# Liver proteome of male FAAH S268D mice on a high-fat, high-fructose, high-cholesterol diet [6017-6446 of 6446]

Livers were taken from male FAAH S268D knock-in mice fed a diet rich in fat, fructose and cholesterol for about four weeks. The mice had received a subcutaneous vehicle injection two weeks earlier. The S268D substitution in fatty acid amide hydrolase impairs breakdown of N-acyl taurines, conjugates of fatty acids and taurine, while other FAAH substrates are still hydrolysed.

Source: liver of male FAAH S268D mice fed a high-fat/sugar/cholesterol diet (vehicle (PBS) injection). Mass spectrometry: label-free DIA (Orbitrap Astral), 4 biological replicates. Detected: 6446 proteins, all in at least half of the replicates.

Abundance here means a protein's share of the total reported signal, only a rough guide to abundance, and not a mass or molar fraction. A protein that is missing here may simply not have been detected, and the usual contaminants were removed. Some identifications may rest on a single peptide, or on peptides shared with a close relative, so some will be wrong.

Rank	Gene name	Amount (ppm)	Seen in
6017	Zmynd8	1.5	4/4
6018	Tab1	1.5	4/4
6019	Nova2	1.5	3/4
6020	Pdpr	1.5	4/4
6021	Crybg1	1.5	4/4
6022	Ssna1	1.5	4/4
6023	Ptcd1	1.5	4/4
6024	Nop14	1.5	4/4
6025	Trim33	1.5	4/4
6026	Nr2c2ap	1.5	4/4
6027	Gbp1	1.5	4/4
6028	Ovca2	1.5	4/4
6029	Ythdc1	1.5	4/4
6030	Cep170b	1.5	4/4
6031	Q9CWU4	1.5	4/4
6032	Mknk1	1.5	4/4
6033	Pycr2	1.4	4/4
6034	Med10	1.4	3/4
6035	Pgm2l1	1.4	4/4
6036	Tasor	1.4	4/4
6037	Nol9	1.4	3/4
6038	Lect2	1.4	4/4
6039	Chil4	1.4	4/4
6040	Ccnk	1.4	4/4
6041	Cwc25	1.4	4/4
6042	Brd2	1.4	2/4
6043	Gng2	1.4	4/4
6044	Tpst1	1.4	3/4
6045	Mars2	1.4	4/4
6046	Mgme1	1.4	3/4
6047	Sirpa	1.4	4/4
6048	Apbb1ip	1.4	4/4
6049	Fbxw9	1.4	4/4
6050	Bms1	1.4	4/4
6051	Peak1	1.4	4/4
6052	Cdk2	1.4	4/4
6053	Pptc7	1.4	3/4
6054	Camlg	1.4	3/4
6055	Mt-Cyb	1.4	4/4
6056	Pxdc1	1.4	4/4
6057	Tor2a	1.4	4/4
6058	Arrb2	1.4	4/4
6059	Rnf169	1.4	4/4
6060	Elmo2	1.4	4/4
6061	Rspry1	1.4	4/4
6062	Foxo3	1.4	4/4
6063	Hemk2	1.4	4/4
6064	Stra6l	1.4	4/4
6065	Mpeg1	1.4	4/4
6066	Ppp1r12b	1.4	4/4
6067	Slc30a5	1.4	4/4
6068	Lama5	1.4	4/4
6069	Gpx7	1.4	4/4
6070	Dusp12	1.4	4/4
6071	Anks4b	1.4	4/4
6072	Rgl2	1.4	4/4
6073	Ferry3	1.4	4/4
6074	Slc39a4	1.4	4/4
6075	Ctcf	1.4	4/4
6076	Ube2j2	1.4	4/4
6077	Slfn5	1.4	4/4
6078	Meaf6	1.4	3/4
6079	Add2	1.4	4/4
6080	Sap130	1.4	4/4
6081	Ppp1r18	1.4	4/4
6082	Dennd1b	1.4	4/4
6083	Ncor2	1.4	4/4
6084	Wdfy4	1.4	4/4
6085	Ccdc186	1.4	4/4
6086	Asap2	1.4	4/4
6087	Nhsl1	1.3	4/4
6088	Nbeal2	1.3	4/4
6089	Ear1	1.3	2/4
6090	Llgl1	1.3	4/4
6091	Zfand5	1.3	4/4
6092	Cd180	1.3	4/4
6093	Tfcp2	1.3	4/4
6094	Dbn1	1.3	4/4
6095	Anapc1	1.3	4/4
6096	Irf5	1.3	3/4
6097	Ano6	1.3	3/4
6098	Gtf2h3	1.3	4/4
6099	Ighv6-5	1.3	3/4
6100	Smg7	1.3	4/4
6101	Kiaa0513	1.3	3/4
6102	Tango6	1.3	4/4
6103	Dmxl2	1.3	4/4
6104	Slco1a4	1.3	4/4
6105	Ldb3	1.3	4/4
6106	Lpl	1.3	4/4
6107	Utp3	1.3	4/4
6108	Slc9a6	1.3	4/4
6109	Znf219	1.3	4/4
6110	Lrrc8a	1.3	3/4
6111	Ccdc97	1.3	2/4
6112	Macir	1.3	4/4
6113	Cyria	1.3	4/4
6114	Rab3d	1.3	4/4
6115	Ino80c	1.3	3/4
6116	Pcolce	1.3	3/4
6117	Ddx51	1.3	4/4
6118	Ipo13	1.3	4/4
6119	Rftn1	1.3	4/4
6120	Cnnm3	1.3	4/4
6121	Spin1	1.3	3/4
6122	Saa2	1.2	3/4
6123	Kdm1b	1.2	4/4
6124	Utp4	1.2	4/4
6125	Col12a1	1.2	4/4
6126	Med24	1.2	4/4
6127	Ripk3	1.2	4/4
6128	Nop9	1.2	4/4
6129	Spats2	1.2	3/4
6130	Rsrc2	1.2	4/4
6131	Them6	1.2	4/4
6132	Zhx1	1.2	4/4
6133	Atrn	1.2	4/4
6134	Slc38a7	1.2	4/4
6135	Rcor1	1.2	3/4
6136	Pbrm1	1.2	4/4
6137	Map4k3	1.2	4/4
6138	Rap2b	1.2	4/4
6139	St3gal3	1.2	3/4
6140	Rsrp1	1.2	4/4
6141	Dennd2b	1.2	3/4
6142	Cacna2d1	1.2	4/4
6143	Serpine2	1.2	4/4
6144	Fmod	1.2	4/4
6145	Slc2a1	1.2	3/4
6146	Ip6k1	1.2	4/4
6147	Gtf2h2	1.2	4/4
6148	Q80X32	1.2	3/4
6149	Hamp	1.2	4/4
6150	Nol7	1.2	3/4
6151	Adgrf5	1.2	4/4
6152	Nsun6	1.2	4/4
6153	Gbp3	1.2	4/4
6154	Traf2	1.2	4/4
6155	Ppp1r35	1.2	4/4
6156	Soat1	1.1	4/4
6157	Igkv5-39	1.1	4/4
6158	Nle1	1.1	4/4
6159	Trnau1ap	1.1	3/4
6160	Unk	1.1	4/4
6161	Gid8	1.1	4/4
6162	Gnl3l	1.1	4/4
6163	Calcoco1	1.1	3/4
6164	Fbxl8	1.1	4/4
6165	Smg8	1.1	4/4
6166	Dicer1	1.1	4/4
6167	Lrch3	1.1	4/4
6168	Itga6	1.1	4/4
6169	Pla2g4a	1.1	2/4
6170	Itga9	1.1	4/4
6171	Specc1	1.1	3/4
6172	Abhd2	1.1	3/4
6173	Tax1bp1	1.1	4/4
6174	Mcm4	1.1	4/4
6175	Bend3	1.1	4/4
6176	Rrp36	1.1	3/4
6177	Ddx24	1.1	4/4
6178	Smad5	1.1	2/4
6179	Ints7	1.1	4/4
6180	Apobr	1.1	3/4
6181	Tbxas1	1.1	4/4
6182	Acsm2	1.1	2/4
6183	Ankrd49	1.1	4/4
6184	Arhgap6	1.1	2/4
6185	Znf318	1.1	4/4
6186	Gtpbp6	1.1	4/4
6187	Efemp2	1.1	3/4
6188	Treml1	1.1	4/4
6189	Rasal2	1.1	4/4
6190	Glrx2	1.1	4/4
6191	Skap2	1.1	3/4
6192	Sgcd	1.1	3/4
6193	Igkv8-27	1.1	4/4
6194	Cwf19l2	1.1	4/4
6195	Tppp3	1	3/4
6196	Cldn2	1	4/4
6197	Yae1d1	1	3/4
6198	Ripor1	1	4/4
6199	Sh3pxd2a	1	4/4
6200	Rbm19	1	4/4
6201	Cib1	1	4/4
6202	Znf787	1	4/4
6203	Dok2	1	3/4
6204	Rab3a	1	4/4
6205	Pdia2	1	3/4
6206	Esrra	1	4/4
6207	Zftraf1	1	4/4
6208	Sun1	1	4/4
6209	Lrrc8c	1	4/4
6210	Bltp3a	1	4/4
6211	Cdc26	1	4/4
6212	Cel	1	3/4
6213	Pyhin1	0.99	4/4
6214	Ncf4	0.99	4/4
6215	Orai1	0.99	4/4
6216	Ngrn	0.99	3/4
6217	Terf2ip	0.98	4/4
6218	Pdlim4	0.98	3/4
6219	Tgfb1i1	0.98	4/4
6220	Ngdn	0.98	4/4
6221	Get1	0.97	4/4
6222	Jund	0.97	3/4
6223	Cep170	0.97	4/4
6224	Igkv16-104	0.97	3/4
6225	Cdk12	0.97	4/4
6226	Cebpz	0.97	4/4
6227	Polr3f	0.97	4/4
6228	Fgd2	0.96	2/4
6229	Fcgr1	0.96	3/4
6230	Ntmt1	0.96	3/4
6231	Gimd1	0.95	4/4
6232	Spg11	0.95	4/4
6233	Srcap	0.95	4/4
6234	Tifa	0.95	4/4
6235	Plcd1	0.95	4/4
6236	Slc25a19	0.94	4/4
6237	Nf1	0.94	3/4
6238	Clcn7	0.94	4/4
6239	Serac1	0.94	4/4
6240	Ankrd44	0.92	4/4
6241	N4bp2	0.91	4/4
6242	Herc6	0.91	3/4
6243	Ocrl	0.91	3/4
6244	Exoc3l2	0.9	3/4
6245	Cxxc1	0.9	4/4
6246	Arfrp1	0.9	4/4
6247	Asf1a/Asf1b	0.89	2/4
6248	Mettl2	0.89	4/4
6249	Gpc6	0.88	3/4
6250	Mapkap1	0.88	4/4
6251	Malt1	0.87	2/4
6252	Wdsub1	0.86	4/4
6253	Ccndbp1	0.86	4/4
6254	Gimap8	0.85	4/4
6255	Dcaf5	0.85	4/4
6256	Nckipsd	0.85	4/4
6257	Ehbp1	0.85	4/4
6258	Mrc2	0.84	4/4
6259	Man2c1	0.84	4/4
6260	Inhbc	0.84	4/4
6261	Itgam	0.84	4/4
6262	Rab31	0.84	4/4
6263	Moxd1	0.83	2/4
6264	Rexo4	0.83	3/4
6265	P01675	0.82	4/4
6266	Lrrc58	0.81	3/4
6267	H2-DMb2	0.81	4/4
6268	Krit1	0.81	4/4
6269	Rhobtb2/Rhobtb1	0.81	3/4
6270	Q3UE31	0.81	4/4
6271	Pitpnm2	0.81	4/4
6272	Snx24	0.81	3/4
6273	Alkbh7	0.81	4/4
6274	Gas7	0.8	4/4
6275	Jmy	0.8	4/4
6276	Serpina7	0.8	4/4
6277	Pdlim2	0.8	4/4
6278	Pold2	0.8	3/4
6279	Fam20b	0.8	4/4
6280	Tmem62	0.8	3/4
6281	Polr2j	0.79	4/4
6282	Shroom3	0.79	3/4
6283	Arln	0.79	3/4
6284	Kif13a	0.79	4/4
6285	Adgrg3	0.78	4/4
6286	Pdss2	0.78	4/4
6287	Filip1l	0.78	3/4
6288	Zfyve27	0.78	4/4
6289	Arhgef5	0.78	4/4
6290	Dhx57	0.78	2/4
6291	Pfkp	0.77	4/4
6292	Cfap418	0.77	4/4
6293	Ppp4r3b	0.77	3/4
6294	Gga3	0.76	4/4
6295	Entr1	0.76	4/4
6296	Pop7	0.75	4/4
6297	Mst1	0.74	4/4
6298	Utp15	0.73	4/4
6299	Herc2	0.73	4/4
6300	Kdm2a	0.73	4/4
6301	P4ha2	0.73	3/4
6302	Ift27	0.72	4/4
6303	Champ1	0.72	4/4
6304	Morc3	0.72	3/4
6305	Ubxn2a	0.72	3/4
6306	Lzts3	0.72	4/4
6307	Rhbdd1	0.71	2/4
6308	Nes	0.7	4/4
6309	Sh3bp1	0.7	4/4
6310	Gtf2a1	0.7	4/4
6311	Abtb2	0.7	3/4
6312	Apaf1	0.69	4/4
6313	Nckap1l	0.69	4/4
6314	Vezt	0.69	4/4
6315	Neb	0.69	4/4
6316	Fam177a1	0.68	4/4
6317	Sema4a	0.68	3/4
6318	Pcdh12	0.67	4/4
6319	Mcm6	0.67	4/4
6320	Cd93	0.66	4/4
6321	Ace	0.66	4/4
6322	Trim32	0.65	3/4
6323	Themis2	0.65	3/4
6324	Ncoa6	0.65	4/4
6325	Igsf6	0.64	3/4
6326	Abcc4	0.64	3/4
6327	Nudt18	0.64	2/4
6328	Gucy1a2	0.63	3/4
6329	Snx10	0.63	3/4
6330	Mtmr12	0.63	3/4
6331	Fgd6	0.63	4/4
6332	Pold1	0.61	4/4
6333	Naa60	0.61	2/4
6334	Mindy2	0.61	3/4
6335	Aldh1l2	0.61	2/4
6336	C9orf72	0.6	4/4
6337	Vcf1	0.59	3/4
6338	Cfap410	0.59	3/4
6339	Dgkz	0.59	3/4
6340	Ighv1-74	0.59	3/4
6341	Igkv6-17	0.59	2/4
6342	Src	0.58	3/4
6343	Fmnl1	0.58	4/4
6344	Ubr7	0.58	3/4
6345	Il1rn	0.57	3/4
6346	Lrch4	0.56	4/4
6347	Rbl2	0.56	3/4
6348	Prnp	0.55	3/4
6349	Mmrn1	0.55	4/4
6350	Ripk2	0.55	2/4
6351	Zfp36l2	0.55	4/4
6352	Pus7l	0.54	3/4
6353	Itgb1bp1	0.54	3/4
6354	Igkv4-53	0.54	3/4
6355	Clca3a1	0.54	4/4
6356	Kin	0.54	3/4
6357	Uchl1	0.53	2/4
6358	Orm2	0.53	4/4
6359	Wdr4	0.53	4/4
6360	Nfatc2ip	0.52	4/4
6361	Erp27	0.52	3/4
6362	Mreg	0.51	4/4
6363	Klhdc10	0.51	4/4
6364	Dipk1a	0.51	2/4
6365	Mrnip	0.5	2/4
6366	Otub2	0.5	4/4
6367	Rnase1	0.5	2/4
6368	Cd14	0.49	3/4
6369	Aldh3b1	0.49	4/4
6370	Tes	0.48	3/4
6371	Txnip	0.48	4/4
6372	Lyrm9	0.47	3/4
6373	P3h1	0.47	3/4
6374	Lcn2	0.46	2/4
6375	Myl2	0.44	3/4
6376	Alpl	0.44	2/4
6377	Maff	0.44	4/4
6378	Ddx54	0.44	3/4
6379	Myh8	0.43	3/4
6380	Rab28	0.43	2/4
6381	Carmil1	0.43	2/4
6382	Zeb2	0.42	4/4
6383	Mtmr3	0.41	3/4
6384	Fkbp10	0.41	2/4
6385	Tnfaip8	0.4	2/4
6386	Nfatc1	0.4	2/4
6387	Rbm43	0.4	3/4
6388	Pglyrp1	0.39	2/4
6389	Sh2d4a	0.39	3/4
6390	Urb1	0.39	3/4
6391	Leng1	0.38	4/4
6392	Tlr3	0.37	3/4
6393	Slc37a2	0.36	3/4
6394	Tent2	0.36	4/4
6395	Lysmd3	0.35	3/4
6396	Il18bp	0.35	2/4
6397	Amotl2	0.34	2/4
6398	Ptk7	0.34	2/4
6399	Wdr83os	0.33	4/4
6400	Myh13	0.32	3/4
6401	Ammecr1l	0.32	2/4
6402	Gtf2h4	0.32	2/4
6403	Dmac2	0.31	3/4
6404	P3h3	0.3	2/4
6405	H1f10	0.29	3/4
6406	Lbh	0.29	3/4
6407	Cox7b	0.29	2/4
6408	Slc25a47	0.28	4/4
6409	Kidins220	0.27	3/4
6410	Llph	0.27	2/4
6411	Reg1	0.27	2/4
6412	H2-Aa	0.26	3/4
6413	Myo1g	0.26	2/4
6414	Osbpl3	0.25	3/4
6415	Slc43a2	0.25	3/4
6416	Robo2	0.24	3/4
6417	Itgax	0.23	2/4
6418	Esf1	0.23	2/4
6419	Bptf	0.23	2/4
6420	Syne3	0.23	2/4
6421	Pnliprp1	0.23	2/4
6422	Polr1f	0.21	3/4
6423	Prap1	0.2	2/4
6424	Ly6d	0.2	2/4
6425	Fhl2	0.2	2/4
6426	Mmp9	0.18	2/4
6427	Btk	0.16	2/4
6428	Albfm1	0.16	3/4
6429	Ikbip	0.15	2/4
6430	Mcm2	0.15	2/4
6431	Abr	0.15	2/4
6432	Angptl2	0.14	2/4
6433	Igkv8-30	0.13	2/4
6434	Ttn	0.12	2/4
6435	Tada2b	0.094	2/4
6436	Ston2	0.086	2/4
6437	Arhgap4	0.084	2/4
6438	Tafazzin	0.083	2/4
6439	Dhx40	0.08	2/4
6440	Far1	0.049	2/4
6441	Gtf2h1	0.045	2/4
6442	Pdk4	0.043	2/4
6443	Lilrb4a	0.035	2/4
6444	Mef2d	0.029	2/4
6445	Gle1	0.019	2/4
6446	Igfbp1	0.011	2/4